== Dmel\CG6638, Butyryl-CoA dehydrogenase in Drosophila melanogaster ==

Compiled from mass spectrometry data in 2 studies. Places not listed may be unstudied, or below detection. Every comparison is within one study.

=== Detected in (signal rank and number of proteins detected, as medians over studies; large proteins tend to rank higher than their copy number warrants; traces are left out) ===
  prepupa [rank 1300 of 6900 (1 study)]
  larva [rank 1300 of 5000 (1 study)]

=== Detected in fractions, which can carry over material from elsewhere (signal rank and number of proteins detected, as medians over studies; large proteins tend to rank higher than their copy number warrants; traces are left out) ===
  L2-4 cells, soluble nuclear extract [rank 1100 of 3800 (1 study)]